**dcap-1 mRNA-decapping enzyme 1 in Caenorhabditis elegans**

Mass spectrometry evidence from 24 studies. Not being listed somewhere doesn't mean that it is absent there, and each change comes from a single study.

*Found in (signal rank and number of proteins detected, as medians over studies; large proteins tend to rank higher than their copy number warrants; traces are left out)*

• embryo: no. 380 of 1900 (1 study)
• young adult: no. 1700 of 5200 (2 studies, 1500 to 1900)
• whole animal: no. 1600 of 4100 (2 studies, 1400 to 1700)
• whole organism: no. 1800 of 4500 (5 studies, 1600 to 1900)
• dauer larva: no. 1500 of 3100 (1 study)
• whole body: no. 2300 of 5100 (7 studies, 1200 to 3300)
• gonad: no. 1600 of 2500 (1 study)
• gravid adult: no. 2000 of 3400 (1 study)
• larva: no. 2000 of 3300 (1 study)
• L4 larva: no. 2900 of 6000 (1 study)

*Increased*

• adult day 10 vs adult day 1 — single whole adult Caenorhabditis elegans worms — 1.5x (n=10)
• adult day 5 vs adult day 1 — single whole adult Caenorhabditis elegans worms — 1.6x (n=11)
• day 15 vs day 1 of adulthood, wild type — whole adult C. elegans worms — 1.7x (n=4)

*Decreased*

• mobility class C vs mobility class B — single whole aged Caenorhabditis elegans worms — 1.6x (n=10)

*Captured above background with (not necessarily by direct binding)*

• TEBP-2::GFP IP vs untagged N2 IP — anti-GFP immunoprecipitates from extracts of Caenorhabditis elegans embryos — 3.8x (n=4, technical repeats)
• DAF-16::TurboID pull-down vs control line pull-down, wild-type background — streptavidin pull-downs of biotinylated proteins from whole Caenorhabditis elegans animals — 160x (n=3)
• DAF-16::TurboID pull-down in daf-2(e1370) vs control line pull-down — streptavidin pull-downs of biotinylated proteins from whole Caenorhabditis elegans animals — 140x (n=3)
• UFD-3 TurboID pull-down vs no TurboID control — streptavidin pull-downs from Caenorhabditis elegans worms — 27x (n=3)
• ENDU-2::EGFP pull-down vs control pull-down — anti-GFP immunoprecipitates from Caenorhabditis elegans animals — quantified only in ENDU-2 IP (n=2)

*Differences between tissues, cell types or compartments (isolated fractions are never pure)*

• gonad vs intestine, tissue pooled from five worms — Caenorhabditis elegans — 8.6x higher (n=4)
• gonad vs intestine — Caenorhabditis elegans — 4.2x higher (n=3)